Interactors of Strep-tagged NUP98-HOXA9 fusion protein in human cultured cells

NUP98-HOXA9 is an oncogenic fusion found in acute myeloid leukemia. It joins the FG-repeat-rich N-terminus of the nucleoporin NUP98 to the DNA-binding homeodomain of the transcription factor HOXA9. The tagged fusion was purified on Strep-Tactin from stably expressing human cells. The purification was compared with the same procedure applied to parental cells without the fusion.

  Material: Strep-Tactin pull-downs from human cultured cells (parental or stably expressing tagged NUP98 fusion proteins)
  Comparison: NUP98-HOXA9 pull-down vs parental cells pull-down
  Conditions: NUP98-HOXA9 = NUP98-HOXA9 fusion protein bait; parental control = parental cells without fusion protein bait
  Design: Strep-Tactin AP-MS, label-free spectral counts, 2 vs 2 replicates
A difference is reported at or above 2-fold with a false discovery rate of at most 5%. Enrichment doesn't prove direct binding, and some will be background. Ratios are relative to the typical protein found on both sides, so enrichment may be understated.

Of 247 proteins compared, 2 were enriched.

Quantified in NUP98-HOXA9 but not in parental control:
  RAE1 (mRNA export factor RAE1); 2/2 replicates
  NUP98 (Nuclear pore complex protein Nup98-Nup96); 2/2 replicates

Both NUP98 and RAE1 were detected only with the fusion bait, and the NUP98 peptides mainly report the bait itself. RAE1 is a known partner of the GLEBS motif that the NUP98 N-terminal portion retains.